# Arabidopsis thaliana NPF6.3 Protein NRT1/ PTR FAMILY 6.3

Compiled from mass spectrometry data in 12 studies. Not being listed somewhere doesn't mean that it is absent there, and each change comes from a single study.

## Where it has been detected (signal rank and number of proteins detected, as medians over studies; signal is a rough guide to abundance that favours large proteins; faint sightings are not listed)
  root  #1800 of 4700 (4 studies, 1300 to 3200)

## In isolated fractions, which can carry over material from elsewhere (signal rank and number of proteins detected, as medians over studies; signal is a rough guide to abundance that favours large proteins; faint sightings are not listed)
  root, plasma membrane  #190 of 4800 (1 study)

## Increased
  nitrogen starvation vs control with nitrogen — Arabidopsis thaliana Col-0 plants — quantified only in nitrogen starvation (n=4)

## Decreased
  ciaf1-1 mutant vs wild type Col-0 — leaves of mature rosette of Arabidopsis thaliana — 1.4-fold (n=2)
  8 h white light vs 0 h (etiolated) — whole seedlings of Arabidopsis thaliana Col-0 grown 3 days in the dark — 1.7-fold (n=3)
  12 h white light vs 0 h (etiolated) — whole seedlings of Arabidopsis thaliana Col-0 grown 3 days in the dark — 3.9-fold (n=3)
  24 h white light vs 0 h (etiolated) — whole seedlings of Arabidopsis thaliana Col-0 grown 3 days in the dark — 6.2-fold (n=3)
  48 h white light vs 0 h (etiolated) — whole seedlings of Arabidopsis thaliana Col-0 grown 3 days in the dark — 5.1-fold (n=3); this study has 2 more such comparisons
  cycloheximide (24 h) vs no cycloheximide (24 h), wild type — 15-day-old Arabidopsis thaliana Col-0 seedlings grown on MS agar with 1% sucrose — quantified only in WT 24 h (n=5)
  lon1-1 mutant vs wild type Col-0 — 8-day-old dark-grown seedlings of Arabidopsis thaliana — 1.9-fold (n=3)

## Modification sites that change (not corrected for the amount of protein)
  K291 ubiquitination (K-ε-GG) (Q05085): dexamethasone (10 µM, 6 h, VND7 induction) vs mock, in VND7-VP16-GR line — 10-day-old Arabidopsis thaliana seedlings — 5.4-fold lower (n=4)
  K7 ubiquitination (GlyGly on lysine) (Q05085): 200 mM mannitol (1 h) vs untreated — microsomal fraction of roots of 8-week-old Arabidopsis thaliana Col-8 plants grown hydroponically — 5-fold higher (n=2)